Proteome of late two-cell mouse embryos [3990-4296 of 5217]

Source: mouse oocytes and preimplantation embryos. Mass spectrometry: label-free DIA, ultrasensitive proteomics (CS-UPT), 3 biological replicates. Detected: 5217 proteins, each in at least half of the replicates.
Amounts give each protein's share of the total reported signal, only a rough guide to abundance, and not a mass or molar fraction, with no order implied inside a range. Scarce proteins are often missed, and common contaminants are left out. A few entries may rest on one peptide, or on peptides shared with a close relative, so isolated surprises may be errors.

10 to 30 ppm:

| Gene | Protein |
| --- | --- |
| Aatf | Protein AATF |
| Acadm | Medium-chain specific acyl-CoA dehydrogenase, mitochondrial |
| Acap2 | Arf-GAP with coiled-coil, ANK repeat and PH domain-containing protein 2 |
| Acox1 | Peroxisomal acyl-coenzyme A oxidase 1 |
| Acsl3 | Fatty acid CoA ligase Acsl3 |
| Actr10 | Actin-related protein 10 |
| Actr1b | Beta-centractin |
| Adck1 | AarF domain-containing protein kinase 1 |
| Afg2a | ATPase family gene 2 protein homolog A |
| Agap3 | Arf-GAP with GTPase, ANK repeat and PH domain-containing protein 3 |
| Agfg2 | Arf-GAP domain and FG repeat-containing protein 2 |
| Akap7 | A-kinase anchor protein 7 isoform gamma |
| Amt | Aminomethyltransferase, mitochondrial |
| Ankzf1 | tRNA endonuclease ANKZF1 |
| Anp32e | Acidic leucine-rich nuclear phosphoprotein 32 family member E |
| Aplp2 | Amyloid beta precursor like protein 2 |
| Arhgap21 | Rho GTPase-activating protein 21 |
| Arl14ep | ARL14 effector protein |
| Arl6 | ADP-ribosylation factor-like protein 6 |
| Arln | Sarcoplasmic/endoplasmic reticulum calcium ATPase regulator ARLN |
| Ascc2 | Activating signal cointegrator 1 complex subunit 2 |
| Atp1b1 | Sodium/potassium-transporting ATPase subunit beta-1 |
| Atp6v0a4 | V-type proton ATPase 116 kDa subunit a 4 |
| Atrx | Transcriptional regulator ATRX |
| B1ARW8 | Uncharacterized protein C1orf122 homolog |
| Bag5 | BAG family molecular chaperone regulator 5 |
| Baiap2 | BAR/IMD domain-containing adapter protein 2 |
| Baz1a | Bromodomain adjacent to zinc finger domain protein 1A |
| Baz1b | Tyrosine-protein kinase BAZ1B |
| Bcas3 | BCAS3 microtubule associated cell migration factor |
| Bloc1s1 | Biogenesis of lysosome-related organelles complex 1 subunit 1 |
| Blvrb | Flavin reductase (NADPH) |
| Bop1 | Ribosome biogenesis protein BOP1 |
| Brk1 | Protein BRICK1 |
| Camlg | Guided entry of tail-anchored proteins factor CAMLG |
| Cbx5 | Chromobox protein homolog 5 |
| Ccdc22 | Coiled-coil domain-containing protein 22 |
| Cdan1 | Codanin-1 |
| Cdc25c | M-phase inducer phosphatase 3 |
| Ceacam2 | Cell adhesion molecule CEACAM2 |
| Cenph | Centromere protein H |
| Cep170 | Centrosomal protein of 170 kDa |
| Cetn2 | Centrin-2 |
| Cfap36 | Cilia- and flagella-associated protein 36 |
| Chmp6 | Charged multivesicular body protein 6 |
| Ciao2a | Cytosolic iron-sulfur assembly component 2A |
| Cldn4 | Claudin-4 |
| Cmc4 | Cx9C motif-containing protein 4 |
| Creb1 | Cyclic AMP-responsive element-binding protein 1 |
| Cstb | Cystatin-B |
| Ctnnbl1 | Beta-catenin-like protein 1 |
| Ctr9 | RNA polymerase-associated protein CTR9 homolog |
| Cwc15 | Spliceosome-associated protein CWC15 homolog |
| D2hgdh | D-2-hydroxyglutarate dehydrogenase, mitochondrial |
| Dapk3 | Death-associated protein kinase 3 |
| Dcaf7 | DDB1- and CUL4-associated factor 7 |
| Dcbld2 | Discoidin, CUB and LCCL domain-containing protein 2 |
| Ddx10 | Probable ATP-dependent RNA helicase DDX10 |
| Ddx28 | Probable ATP-dependent RNA helicase DDX28 |
| Derl3 | Derlin-3 |
| Dgke | Diacylglycerol kinase epsilon |
| Dhx8 | ATP-dependent RNA helicase DHX8 |
| Dis3l2 | DIS3-like exonuclease 2 |
| Dna2 | DNA replication ATP-dependent helicase/nuclease DNA2 |
| Dnajc15 | DnaJ homolog subfamily C member 15 |
| Dnm3 | Dynamin-3 |
| Dock7 | Dedicator of cytokinesis protein 7 |
| Dsn1 | Kinetochore-associated protein DSN1 homolog |
| Ebna1bp2 | Probable rRNA-processing protein EBP2 |
| Eif4g3 | Eukaryotic translation initiation factor 4 gamma 3 |
| Elmo2 | Engulfment and cell motility protein 2 |
| Elp2 | Elongator complex protein 2 |
| Ensa | Alpha-endosulfine |
| Eps8l3 | Epidermal growth factor receptor kinase substrate 8-like protein 3 |
| Epsti1 | Epithelial-stromal interaction protein 1 |
| Ercc6l | DNA excision repair protein ERCC-6-like |
| Ergic1 | Endoplasmic reticulum-Golgi intermediate compartment protein 1 |
| Exoc7 | Exocyst complex component 7 |
| Exosc10 | Exosome complex component 10 |
| Exosc8 | Exosome complex component RRP43 |
| Fabp9 | Fatty acid-binding protein 9 |
| Fam117a | Protein FAM117A |
| Fbxo42 | F-box only protein 42 |
| Fbxo9 | F-box only protein 9 |
| Fech | Ferrochelatase, mitochondrial |
| Fem1b | Protein fem-1 homolog B |
| Fignl1 | Fidgetin-like protein 1 |
| Fmnl2 | Formin-like protein 2 |
| Fndc3a | Fibronectin type-III domain-containing protein 3A |
| Frmd8 | FERM domain-containing protein 8 |
| Fsd1l | FSD1-like protein |
| Galt | Galactose-1-phosphate uridylyltransferase |
| Gemin7 | Gem-associated protein 7 |
| Gga1 | ADP-ribosylation factor-binding protein GGA1 |
| Ggta1 | N-acetyllactosaminide alpha-1,3-galactosyltransferase |
| Gle1 | mRNA export factor GLE1 |
| Gm2a | Ganglioside GM2 activator |
| Golga7 | Golgin subfamily A member 7 |
| Gopc | Golgi-associated PDZ and coiled-coil motif-containing protein |
| Grsf1 | G-rich sequence factor 1 |
| Gsn | Gelsolin |
| Gtf3c2 | General transcription factor 3C polypeptide 2 |
| Gxylt1 | Glucoside xylosyltransferase 1 |
| H2ax | Histone H2AX |
| Hexb | Beta-hexosaminidase subunit beta |
| Hjurp | Holliday junction recognition protein |
| Hmbs | Porphobilinogen deaminase |
| Hmmr | Hyaluronan mediated motility receptor |
| Hrob | Homologous recombination OB-fold protein |
| Hs2st1 | Heparan sulfate 2-O-sulfotransferase 1 |
| Hykk | Hydroxylysine kinase |
| Idi1 | Isopentenyl-diphosphate Delta-isomerase 1 |
| Igf2bp1 | Insulin-like growth factor 2 mRNA-binding protein 1 |
| Il6st | Interleukin-6 receptor subunit beta |
| Ints3 | Integrator complex subunit 3 |
| Ipo11 | Importin-11 |
| Jtb | Protein JTB |
| Kdm3a | Lysine-specific demethylase 3A |
| Kdm5b | Lysine-specific demethylase 5B |
| Klhdc4 | Kelch domain-containing protein 4 |
| Krr1 | KRR1 small subunit processome component homolog |
| Lactb2 | Endoribonuclease LACTB2 |
| Lamp2 | Lysosome-associated membrane glycoprotein 2 |
| Lasp1 | LIM and SH3 domain protein 1 |
| Lemd3 | Inner nuclear membrane protein Man1 |
| Lgalsl | Galectin-related protein |
| Lig3 | DNA ligase 3 |
| Luc7l3 | Luc7-like protein 3 |
| Lyar | Cell growth-regulating nucleolar protein |
| M6pr | Cation-dependent mannose-6-phosphate receptor |
| Mad1l1 | Mitotic spindle assembly checkpoint protein MAD1 |
| Map1s | Microtubule-associated protein 1S |
| Mapre3 | Microtubule-associated protein RP/EB family member 3 |
| Mcoln1 | Mucolipin-1 |
| Med1 | Mediator of RNA polymerase II transcription subunit 1 |
| Mettl1 | tRNA (guanine-N(7)-)-methyltransferase |
| Mfsd10 | Major facilitator superfamily domain-containing protein 10 |
| Mitd1 | MIT domain-containing protein 1 |
| Mllt10 | Protein AF-10 |
| Mllt3 | Protein AF-9 |
| Morf4l2 | Mortality factor 4-like protein 2 |
| Mrpl13 | Large ribosomal subunit protein uL13m |
| Mrpl14 | Large ribosomal subunit protein uL14m |
| Mrpl17 | Large ribosomal subunit protein bL17m |
| Mrpl23 | Large ribosomal subunit protein uL23m |
| Mrpl24 | Large ribosomal subunit protein uL24m |
| Mrpl46 | Large ribosomal subunit protein mL46 |
| Mrpl50 | Large ribosomal subunit protein mL50 |
| Mrpl51 | Large ribosomal subunit protein mL51 |
| Mrpl53 | Large ribosomal subunit protein mL53 |
| Mrpl57 | Large ribosomal subunit protein mL63 |
| Mrps12 | Small ribosomal subunit protein uS12m |
| Mrps24 | Small ribosomal subunit protein uS3m |
| Mrto4 | mRNA turnover protein 4 homolog |
| Msto1 | Protein misato homolog 1 |
| Mtcl2 | Microtubule cross-linking factor 2 |
| Mtdh | Protein LYRIC |
| Mvb12b | Multivesicular body subunit 12B |
| Mybbp1a | Myb-binding protein 1A |
| Myo19 | Unconventional myosin-XIX |
| N4bp1 | NEDD4-binding protein 1 |
| Ncbp1 | Nuclear cap-binding protein subunit 1 |
| Ndufa1 | NADH dehydrogenase [ubiquinone] 1 alpha subcomplex subunit 1 |
| Nelfa | Negative elongation factor A |
| Nelfe | Negative elongation factor E |
| Noct | Nocturnin |
| Nol10 | Nucleolar protein 10 |
| Nosip | Nitric oxide synthase-interacting protein |
| Nqo2 | Ribosyldihydronicotinamide dehydrogenase [quinone] |
| Nr2c2ap | Nuclear receptor 2C2-associated protein |
| Nr5a2 | Nuclear receptor subfamily 5 group A member 2 |
| Nt5dc1 | 5'-nucleotidase domain-containing protein 1 |
| Nucks1 | Nuclear ubiquitous casein and cyclin-dependent kinase substrate 1 |
| Nufip1 | FMR1-interacting protein NUFIP1 |
| Nup188 | Nucleoporin NUP188 |
| Nup37 | Nucleoporin Nup37 |
| Orc1 | Origin recognition complex subunit 1 |
| P01670 | Ig kappa chain V-III region PC 6684 |
| P06330 | Ig heavy chain V region AC38 205.12 |
| Pak1ip1 | p21-activated protein kinase-interacting protein 1 |
| Parg | Poly(ADP-ribose) glycohydrolase |
| Parn | Poly(A)-specific ribonuclease PARN |
| Pcif1 | mRNA (2'-O-methyladenosine-N(6)-)-methyltransferase |
| Pcnt | Pericentrin |
| Pdcd4 | Programmed cell death protein 4 |
| Pds5b | Sister chromatid cohesion protein PDS5 homolog B |
| Pex12 | Peroxisome assembly protein 12 |
| Phf23 | PHD finger protein 23 |
| Pik3cb | Phosphatidylinositol 4,5-bisphosphate 3-kinase catalytic subunit beta isoform |
| Pip5k1c | Phosphatidylinositol 4-phosphate 5-kinase type-1 gamma |
| Pkp4 | Plakophilin-4 |
| Plod2 | Procollagen-lysine,2-oxoglutarate 5-dioxygenase 2 |
| Pmvk | Phosphomevalonate kinase |
| Pnpla6 | Patatin-like phospholipase domain-containing protein 6 |
| Pold3 | DNA polymerase delta subunit 3 |
| Pole | DNA polymerase epsilon catalytic subunit A |
| Polr1a | DNA-directed RNA polymerase I subunit RPA1 |
| Polr1b | DNA-directed RNA polymerase I subunit RPA2 |
| Polr2e | DNA-directed RNA polymerases I, II, and III subunit RPABC1 |
| Polr2l | DNA-directed RNA polymerases I, II, and III subunit RPABC5 |
| Pom121 | Nuclear envelope pore membrane protein POM 121 |
| Ppfibp2 | Liprin-beta-2 |
| Ppil2 | RING-type E3 ubiquitin-protein ligase PPIL2 |
| Ppil4 | Peptidyl-prolyl cis-trans isomerase-like 4 |
| Ppp1r2 | Protein phosphatase inhibitor 2 |
| Ppp2r5e | Serine/threonine-protein phosphatase 2A 56 kDa regulatory subunit epsilon isoform |
| Prkar2b | cAMP-dependent protein kinase type II-beta regulatory subunit |
| Prkca | Protein kinase C alpha type |
| Prmt3 | Protein arginine N-methyltransferase 3 |
| Prmt6 | Protein arginine N-methyltransferase 6 |
| Prorsd1 | Prolyl-tRNA synthetase associated domain-containing protein 1 |
| Prpf18 | Pre-mRNA-splicing factor 18 |
| Prrc2a | Protein PRRC2A |
| Prxl2b | Prostamide/prostaglandin F synthase |
| Psmg3 | Proteasome assembly chaperone 3 |
| Ptpra | Receptor-type tyrosine-protein phosphatase alpha |
| Ptrh1 | Probable peptidyl-tRNA hydrolase |
| Pura | Transcriptional activator protein Pur-alpha |
| Pusl1 | tRNA pseudouridine synthase-like 1 |
| Pxmp2 | Peroxisomal membrane protein 2 |
| Q8BGC1 | UPF0489 protein C5orf22 homolog |
| Q8VE95 | UPF0598 protein C8orf82 homolog |
| Rab3ip | Rab-3A-interacting protein |
| Rbm12b2 | RNA-binding protein 12B-B |
| Resf1 | Retroelement silencing factor 1 |
| Rfng | Beta-1,3-N-acetylglucosaminyltransferase radical fringe |
| Rif1 | Telomere-associated protein RIF1 |
| Rmnd1 | Required for meiotic nuclear division protein 1 homolog |
| Rnf146 | E3 ubiquitin-protein ligase RNF146 |
| Rprd1a | Regulation of nuclear pre-mRNA domain-containing protein 1A |
| Rrn3 | RNA polymerase I-specific transcription initiation factor RRN3 |
| Sardh | Sarcosine dehydrogenase, mitochondrial |
| Satb1 | DNA-binding protein SATB1 |
| Sdhaf2 | Succinate dehydrogenase assembly factor 2, mitochondrial |
| Selenoi | Ethanolaminephosphotransferase 1 |
| Setd3 | Actin-histidine N-methyltransferase |
| Sf3b4 | Splicing factor 3B subunit 4 |
| Sft2d2 | Vesicle transport protein SFT2B |
| Shc1 | SHC-transforming protein 1 |
| Slc25a25 | Mitochondrial adenyl nucleotide antiporter SLC25A25 |
| Slc2a3 | Solute carrier family 2, facilitated glucose transporter member 3 |
| Slc35a3 | UDP-N-acetylglucosamine transporter |
| Slc7a1 | High affinity cationic amino acid transporter 1 |
| Slc7a6 | Y+L amino acid transporter 2 |
| Slmap | Sarcolemmal membrane-associated protein |
| Smc3 | Structural maintenance of chromosomes protein 3 |
| Smc6 | Structural maintenance of chromosomes protein 6 |
| Smg9 | Nonsense-mediated mRNA decay factor SMG9 |
| Smim1 | Small integral membrane protein 1 |
| Smug1 | Single-strand selective monofunctional uracil DNA glycosylase |
| Sord | Sorbitol dehydrogenase |
| Spindoc | Spindlin interactor and repressor of chromatin-binding protein |
| Spint2 | Kunitz-type protease inhibitor 2 |
| Sptlc1 | Serine palmitoyltransferase 1 |
| Sqstm1 | Sequestosome-1 |
| Sri | Sorcin |
| Stard5 | StAR-related lipid transfer protein 5 |
| Stn1 | CST complex subunit STN1 |
| Strbp | Spermatid perinuclear RNA-binding protein |
| Suco | SUN domain-containing ossification factor |
| Sufu | Suppressor of fused homolog |
| Syne3 | Nesprin-3 |
| Synrg | Synergin gamma |
| Taf10 | Transcription initiation factor TFIID subunit 10 |
| Tbce | Tubulin-specific chaperone E |
| Tbl2 | Transducin beta-like protein 2 |
| Tcn2 | Transcobalamin-2 |
| Tdh | L-threonine 3-dehydrogenase, mitochondrial |
| Tenm1 | Teneurin-1 |
| Tex19.2 | Testis-expressed protein 19.2 |
| Tfip11 | Tuftelin-interacting protein 11 |
| Tgoln1/Tgoln2 | Trans-Golgi network integral membrane protein 1 |
| Timeless | Protein timeless homolog |
| Timm23 | Mitochondrial import inner membrane translocase subunit Tim23 |
| Tmcc2 | Transmembrane and coiled-coil domains protein 2 |
| Tmem175 | Endosomal/lysosomal proton channel TMEM175 |
| Tmem9b | Transmembrane protein 9B |
| Tmx1 | Thioredoxin-related transmembrane protein 1 |
| Tnip1 | TNFAIP3-interacting protein 1 |
| Tnpo3 | Transportin-3 |
| Tnrc6b | Trinucleotide repeat-containing gene 6B protein |
| Tppp3 | Tubulin polymerization-promoting protein family member 3 |
| Traf2 | TNF receptor-associated factor 2 |
| Trim25 | E3 ubiquitin/ISG15 ligase TRIM25 |
| Trir | Telomerase RNA component interacting RNase |
| Trpc4ap | Short transient receptor potential channel 4-associated protein |
| Tsc22d1 | TSC22 domain family protein 1 |
| Ttc19 | Tetratricopeptide repeat protein 19, mitochondrial |
| Ttyh2 | Protein tweety homolog 2 |
| Tubal3 | Tubulin alpha chain-like 3 |
| Txndc11 | Thioredoxin domain-containing protein 11 |
| Txnrd2 | Thioredoxin reductase 2, mitochondrial |
| Uba5 | Ubiquitin-like modifier-activating enzyme 5 |
| Unc50 | Protein unc-50 homolog |
| Unk | RING finger protein unkempt homolog |
| Uqcc1 | Ubiquinol-cytochrome c reductase complex assembly factor 1 |
| Urod | Uroporphyrinogen decarboxylase |
| Usp24 | Ubiquitin carboxyl-terminal hydrolase 24 |
| Usp33 | Ubiquitin carboxyl-terminal hydrolase 33 |
| Utp20 | Small subunit processome component 20 homolog |
| Wapl | Wings apart-like protein homolog |
| Wdr45b | WD repeat domain phosphoinositide-interacting protein 3 |
| Yif1a | Protein YIF1A |
| Yipf5 | Protein YIPF5 |
| Ythdc2 | 3'-5' RNA helicase YTHDC2 |
| Zap70 | Tyrosine-protein kinase ZAP-70 |
| Zyx | Zyxin |